## A0A2I2U8P7 – Histone H2B, Felis catus

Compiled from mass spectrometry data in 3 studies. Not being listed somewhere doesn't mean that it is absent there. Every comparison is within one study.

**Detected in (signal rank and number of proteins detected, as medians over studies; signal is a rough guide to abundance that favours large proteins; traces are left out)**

oocytes	rank 8 of 3200 (1 study)
connective tissue	rank 480 of 1800 (1 study)
adipose tissue	rank 230 of 350 (1 study)
blood serum	rank 1100 of 1600 (1 study)
skeletal muscle	rank 1300 of 2100 (1 study)